Title: Solute carrier family 35 member A2 (SLC35A2), Sus scrofa

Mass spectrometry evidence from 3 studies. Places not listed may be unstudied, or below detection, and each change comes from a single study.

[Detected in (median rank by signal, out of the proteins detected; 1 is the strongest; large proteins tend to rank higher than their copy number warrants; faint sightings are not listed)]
- distal colon; no. 1300 of 3200 (1 study)
- cecum; no. 1500 of 3500 (1 study)
- pituitary gland; no. 3200 of 6400 (1 study)

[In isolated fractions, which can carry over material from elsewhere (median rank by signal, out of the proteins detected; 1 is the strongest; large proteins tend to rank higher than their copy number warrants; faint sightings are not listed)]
- gastric parietal cells, stimulation-associated vesicles; no. 720 of 2400 (1 study)